**zwf – Glucose-6-phosphate 1-dehydrogenase, Mycolicibacterium smegmatis [A0QP90]**

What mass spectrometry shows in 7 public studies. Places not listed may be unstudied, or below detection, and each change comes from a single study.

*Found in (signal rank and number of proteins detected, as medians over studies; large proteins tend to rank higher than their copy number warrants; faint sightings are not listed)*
cultured cells	no. 320 of 3200 (6 studies, 180 to 420)

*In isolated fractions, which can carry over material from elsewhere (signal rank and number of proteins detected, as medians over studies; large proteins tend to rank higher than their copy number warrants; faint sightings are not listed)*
cultured cells, soluble fraction	no. 280 of 1600 (1 study)
cultured cells, ribosomes	no. 700 of 3100 (1 study)